## ELAV-like protein 1 (Elavl1) in Mus musculus (entries 1 to 235 of 470)

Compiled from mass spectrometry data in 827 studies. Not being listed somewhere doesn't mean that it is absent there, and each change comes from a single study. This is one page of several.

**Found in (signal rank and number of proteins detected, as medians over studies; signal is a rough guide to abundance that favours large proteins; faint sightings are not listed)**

- orthotopic ovarian tumor [#44 of 930 (1 study)]
- inhibitory forebrain neurons [#91 of 3800 (1 study)]
- hepatoma cells [#170 of 8600 (1 study)]
- Neuro-2a cells [#150 of 5200 (4 studies, 120 to 160)]
- forebrain excitatory neurons [#140 of 4700 (1 study)]
- pancreatic epithelial cells [#150 of 5400 (1 study)]
- lung adenocarcinoma cells [#200 of 5500 (1 study)]
- round spermatids [#210 of 6100 (2 studies, 160 to 270)]
- Pfa1 cells [#180 of 4100 (1 study)]
- retinal progenitor cells [#200 of 4700 (1 study)]
- MEF cells [#210 of 5100 (1 study)]
- neocortex [#220 of 5100 (1 study)]
- pluripotent stem cells [#260 of 7000 (1 study)]
- blood progenitor cells [#290 of 8300 (1 study)]
- fetal liver HSPCs [#200 of 3800 (1 study)]
- marginal zone B cells [#230 of 4900 (1 study)]
- splenic marginal zone B cells [#230 of 4900 (1 study)]
- dentate gyrus granule cell layer [#200 of 3700 (1 study)]
- somites [#320 of 7500 (1 study)]
- anterior presomitic mesoderm [#320 of 7500 (1 study)]
- pancreatic cancer organoids [#260 of 5100 (1 study)]
- BMA3.1A7 cells [#280 of 5500 (1 study)]
- natural killer cells [#260 of 4600 (2 studies, 180 to 330)]
- activated B cells [#340 of 7800 (2 studies, 320 to 360)]
- B cells [#300 of 6000 (3 studies, 160 to 690)]
- tail tendon [#190 of 2300 (1 study)]
- cone photoreceptors [#130 of 1100 (1 study)]
- J774A.1 cells [#300 of 5900 (1 study)]
- CD8+ T cells [#320 of 6500 (15 studies, middle half 270 to 340)]
- T cells [#290 of 5100 (4 studies, 170 to 360)]
- microglia [#300 of 5600 (10 studies, middle half 240 to 600)]
- posterior presomitic mesoderm [#350 of 7400 (1 study)]
- induced regulatory T cells [#250 of 3800 (1 study)]
- spleen B cells [#320 of 5900 (2 studies)]
- hematopoietic progenitor cells [#340 of 6600 (1 study)]
- mini-oocytes [#330 of 6000 (1 study)]
- rod photoreceptors [#140 of 1100 (1 study)]
- activated CD4+ T cells [#290 of 4600 (2 studies, 250 to 330)]
- neuroblastoma tumor [#390 of 8200 (2 studies, 260 to 510)]
- head [#320 of 5800 (1 study)]
- cardiac outflow tract [#340 of 6200 (1 study)]
- cortical GFP-negative cells [#270 of 3900 (2 studies, 250 to 290)]
- spinal cord neural stem cells [#320 of 5400 (1 study)]
- lung tumor [#310 of 5000 (2 studies, 270 to 350)]
- C2C12 cells [#340 of 6100 (2 studies, 340 to 350)]
- IMG microglial cells [#390 of 7700 (2 studies, 300 to 480)]
- preCFU-E bone marrow progenitors [#300 of 4400 (1 study)]
- spleen T cells [#260 of 3300 (1 study)]
- spinal cord macrophages [#420 of 8400 (1 study)]
- neural stem cells [#290 of 4000 (3 studies, 200 to 460)]
- primary myoblasts [#320 of 5000 (2 studies, 240 to 410)]
- tenocytes [#360 of 6200 (1 study)]
- leukemia stem cells [#360 of 6100 (2 studies, 310 to 410)]
- preMegE bone marrow progenitors [#300 of 4200 (1 study)]
- immortalized bone marrow-derived macrophages [#310 of 4400 (5 studies, 240 to 480)]
- activated splenocytes [#340 of 5000 (1 study)]
- CD4+ T cells [#370 of 6100 (9 studies, middle half 280 to 420)]
- cytotoxic T cells [#390 of 6600 (5 studies, 320 to 430)]
- LM3 cells [#360 of 5800 (1 study)]
- NCU10K cells [#290 of 3600 (1 study)]
- kidney medullary cells [#320 of 4200 (1 study)]
- cancer-associated fibroblasts [#360 of 5500 (1 study)]
- bone marrow pro/pre-B cells [#320 of 4200 (1 study)]
- cecal submucosal edema [#220 of 2100 (1 study)]
- pre-B cells [#270 of 3000 (2 studies, 120 to 420)]
- MutuDC cells [#400 of 6400 (1 study)]
- small cell lung cancer cells [#380 of 5700 (1 study)]
- muscle stem cells [#390 of 5900 (2 studies, 330 to 440)]
- lineage-negative bone marrow cells [#320 of 4000 (1 study)]
- Hoxb8 progenitor cells [#350 of 4800 (1 study)]
- naive CD8+ T cells [#350 of 4700 (2 studies, 310 to 400)]
- intestinal organoids [#350 of 4600 (3 studies, 330 to 560)]
- cultured microglia [#440 of 7000 (1 study)]
- thymus [#470 of 7800 (3 studies, 350 to 560)]
- glomeruli [#520 of 9700 (1 study)]
- fibroblasts [#430 of 6400 (2 studies, 340 to 530)]
- peritoneal mast cells [#370 of 4700 (1 study)]
- mammary tumor cells [#290 of 2800 (2 studies, 270 to 310)]
- cortical neurons [#380 of 4900 (9 studies, middle half 350 to 510)]
- pancreatic beta cells [#290 of 2700 (2 studies, 150 to 430)]
- cortical cultures (Mus musculus with Human alphaherpesvirus 1) [#360 of 4100 (1 study)]
- CLU177 cells [#360 of 4100 (1 study)]
- dorsal root ganglion macrophages [#240 of 1900 (1 study)]
- immortalized macrophages [#400 of 4900 (1 study)]
- EpH4 cells [#250 of 1800 (1 study)]
- neural progenitor cells [#280 of 2400 (3 studies, 210 to 440)]
- ovary [#490 of 6900 (2 studies, 410 to 560)]
- forearm bone [#470 of 6400 (1 study)]
- T-cell blasts [#380 of 4100 (1 study)]
- Hepa 1-6 cells [#470 of 6100 (2 studies, 450 to 490)]
- spermatocytes [#510 of 7000 (1 study)]
- gastruloids [#440 of 5000 (1 study)]
- macrophages [#460 of 5500 (2 studies)]
- naive CD4+ T cells [#370 of 3500 (4 studies, 260 to 700)]
- retina [#340 of 3000 (16 studies, middle half 280 to 460)]
- AML cells [#470 of 5600 (1 study)]
- embryonic stem cells [#440 of 4900 (26 studies, middle half 310 to 580)]
- RAW264.7 cells [#440 of 4900 (5 studies, 330 to 670)]
- testis [#470 of 5500 (8 studies, middle half 390 to 530)]
- kidney glomerulus [#590 of 8800 (1 study)]
- activated T cells [#300 of 2300 (1 study)]
- TtT/GF cells [#280 of 2000 (1 study)]
- intestinal epithelial cells [#550 of 7300 (1 study)]
- spleen [#500 of 6100 (13 studies, middle half 400 to 670)]
- BV-2 cells [#500 of 6000 (5 studies, 300 to 750)]
- bone marrow monocytes [#420 of 4100 (1 study)]
- stomach [#570 of 7700 (3 studies, 400 to 780)]
- pancreatic cancer cells [#550 of 7100 (1 study)]
- femur [#400 of 3700 (2 studies, 290 to 510)]
- nucleus pulposus [#430 of 4300 (1 study)]
- AML12 cells [#420 of 4100 (3 studies, 400 to 450)]
- CGR8 cells [#520 of 6000 (1 study)]
- embryonic fibroblasts [#470 of 4800 (26 studies, middle half 360 to 720)]
- cortical thymic epithelial cells [#360 of 2900 (1 study)]
- Ba/F3 cells [#470 of 4900 (3 studies, 390 to 660)]
- neural retina [#530 of 6200 (2 studies, 170 to 890)]
- bone marrow stromal cells [#190 of 800 (1 study)]
- osteoclasts [#400 of 3400 (1 study)]
- splenic red pulp macrophages [#540 of 6400 (1 study)]
- bone marrow [#360 of 2600 (5 studies, 300 to 640)]
- bEnd.3 cells [#510 of 5300 (2 studies, 460 to 560)]
- MIN6 cells [#530 of 5600 (2 studies, 290 to 760)]
- Y1 cells [#410 of 3400 (1 study)]
- E0771 cells [#560 of 6000 (1 study)]
- hematopoietic stem cells [#280 of 1500 (3 studies, 200 to 400)]
- Hoxb8-FL cells [#370 of 2600 (1 study)]
- Pfa1 embryonic fibroblasts [#330 of 1900 (1 study)]
- pelvis [#590 of 6100 (1 study)]
- cortical projection neurons [#280 of 1400 (1 study)]
- RIL-175 cells [#330 of 1900 (1 study)]
- C2C12 myotubes [#460 of 3700 (4 studies, 360 to 1400)]
- NIH-3T3 cells [#510 of 4600 (8 studies, middle half 440 to 560)]
- Renca cells [#230 of 920 (1 study)]
- cortical cultures [#390 of 2700 (2 studies, 330 to 460)]
- lung endothelial cells [#230 of 900 (1 study)]
- hippocampal CA pyramidal cell layer [#470 of 3800 (1 study)]
- proximal colon [#600 of 5900 (1 study)]
- peritoneal exudate cells [#540 of 4700 (1 study)]
- LSK hematopoietic stem and progenitor cells [#300 of 1500 (1 study)]
- glomerulus [#510 of 4200 (5 studies, 230 to 840)]
- large intestine [#670 of 7300 (1 study)]
- distal colon [#610 of 6000 (1 study)]
- brain endothelial cells [#440 of 3100 (7 studies, 190 to 870)]
- liver endothelial cells [#510 of 4100 (1 study)]
- primary neurons [#770 of 9200 (1 study)]
- splenic CD4+ T cells [#330 of 1700 (1 study)]
- frontal cortex [#600 of 5400 (2 studies, 500 to 700)]
- kidney abscess (Mus musculus with Staphylococcus aureus) [#380 of 2100 (1 study)]
- spermatogonia [#640 of 5900 (2 studies, 490 to 800)]
- mast cells [#680 of 6600 (1 study)]
- pancreatic islets [#620 of 5500 (7 studies, 420 to 1000)]
- RAW264.7 cells (Mus musculus with Streptococcus suis) [#440 of 2800 (1 study)]
- small intestine epithelium [#550 of 4200 (2 studies, 450 to 650)]
- podocytes [#620 of 5500 (2 studies, 490 to 760)]
- CT26 cells [#390 of 2100 (1 study)]
- iKras PDAC cells [#600 of 5100 (1 study)]
- Th17 cells [#580 of 4600 (2 studies, 260 to 890)]
- cerebellum [#510 of 3500 (12 studies, middle half 460 to 680)]
- forebrain [#760 of 7600 (1 study)]
- Th2 cells [#740 of 7200 (2 studies, 260 to 1200)]
- colon (Mus musculus with Citrobacter rodentium) [#600 of 4700 (1 study)]
- glomerular endothelial cells [#560 of 4000 (1 study)]
- bone marrow neutrophils [#550 of 3700 (4 studies, 300 to 800)]
- lymph node T cells [#750 of 7000 (1 study)]
- blastocyst [#590 of 4300 (4 studies, 270 to 920)]
- calvaria [#610 of 4600 (1 study)]
- olfactory bulb [#550 of 3600 (3 studies, 530 to 860)]
- lung tumor-derived cells [#390 of 1800 (1 study)]
- Hoxb8-derived neutrophils [#580 of 3900 (1 study)]
- heart endothelial cells [#270 of 820 (1 study)]
- paw skin [#780 of 6900 (2 studies, 740 to 830)]
- γδT17 cells [#730 of 6100 (1 study)]
- peritoneal macrophages [#780 of 6800 (1 study)]
- calvarial osteoblasts [#660 of 4800 (1 study)]
- alveolar macrophages [#600 of 4000 (1 study)]
- hippocampal neurons [#810 of 7300 (2 studies, 500 to 1100)]
- thoracic aorta [#850 of 7900 (1 study)]
- intestinal crypts [#590 of 3800 (2 studies, 300 to 890)]
- intestine [#840 of 7600 (3 studies, 720 to 850)]
- spinal cord stem cell cultures [#690 of 4900 (1 study)]
- cortical neurons (Mus musculus with West Nile virus) [#690 of 4800 (1 study)]
- colon crypt stem cells [#400 of 1600 (1 study)]
- lung neutrophils [#630 of 4000 (2 studies, 550 to 710)]
- LLC cells [#740 of 5500 (1 study)]
- bone marrow-derived dendritic cells (Mus musculus with Murine coronavirus) [#510 of 2600 (1 study)]
- 3T3-L1 adipocytes [#550 of 3000 (1 study)]
- NSC-34 cells [#810 of 6300 (1 study)]
- preosteoclasts [#760 of 5600 (1 study)]
- muscle satellite cells [#540 of 2700 (1 study)]
- sublingual gland [#650 of 3900 (1 study)]
- hepatocytes [#740 of 4900 (4 studies, 330 to 1900)]
- mIMCD-3 cells [#750 of 5100 (2 studies, 270 to 1200)]
- humerus [#170 of 240 (1 study)]
- jejunum [#780 of 5400 (3 studies, 540 to 1500)]
- liver sinusoidal endothelial cells [#860 of 6500 (1 study)]
- Paneth cells [#740 of 4600 (1 study)]
- small intestine [#850 of 6000 (2 studies, 460 to 1200)]
- mesangial cells [#660 of 3500 (1 study)]
- back skin [#680 of 3600 (1 study)]
- blood basophils [#690 of 3700 (1 study)]
- Hoxb8-derived macrophages [#810 of 5100 (2 studies, 790 to 830)]
- colon absorptive progenitor cells [#460 of 1600 (1 study)]
- mixed forebrain culture [#660 of 3300 (1 study)]
- skin fibroblasts [#840 of 5400 (1 study)]
- forepaw [#680 of 3500 (1 study)]
- pulmonary artery smooth muscle cells [#540 of 2200 (1 study)]
- Paneth cells (Mus musculus with Salmonella enterica) [#780 of 4600 (1 study)]
- lung [#830 of 5000 (21 studies, middle half 680 to 1100)]
- blood myeloid cells [#910 of 6000 (1 study)]
- subcutaneous adipose tissue [#930 of 6200 (2 studies, 770 to 1100)]
- visceral adipose tissue [#950 of 6300 (2 studies, 790 to 1100)]
- skin [#610 of 2600 (4 studies, 270 to 840)]
- alveolar type 2 cells [#730 of 3700 (1 study)]
- bone marrow-derived macrophages [#720 of 3600 (13 studies, middle half 500 to 1100)]
- type II pneumocytes [#490 of 1600 (1 study)]
- lung fibroblasts [#1000 of 7100 (1 study)]
- cecum [#800 of 4200 (1 study)]
- astrocytes [#1000 of 6800 (2 studies, 290 to 1800)]
- B16-F10 cells [#1100 of 7400 (1 study)]
- reprogrammed hepatocytes [#780 of 3800 (1 study)]
- B16 cells [#950 of 5600 (1 study)]
- colon epithelium (Mus musculus with Citrobacter rodentium) [#1000 of 6300 (1 study)]
- lens [#700 of 3100 (2 studies, 670 to 740)]
- kidney tubules [#990 of 6100 (2 studies, 970 to 1000)]
- skeletal muscle endothelial cells [#360 of 810 (1 study)]
- gonadal adipose tissue [#1000 of 6400 (1 study)]
- bone marrow inflammatory monocytes [#1000 of 6700 (1 study)]
- cortico-hippocampal neurons [#790 of 3800 (1 study)]
- epididymal white adipose tissue [#950 of 5500 (4 studies, 750 to 1700)]
- dentate gyrus [#800 of 3800 (2 studies, 470 to 1100)]
- colon enterocytes [#510 of 1500 (1 study)]
- aorta [#870 of 4400 (3 studies, 870 to 1500)]
- adipose tissue [#1100 of 6500 (1 study)]
- bone marrow-derived dendritic cells [#710 of 2900 (2 studies, 680 to 740)]
- abscess interface (Mus musculus with Staphylococcus aureus) [#620 of 2200 (1 study)]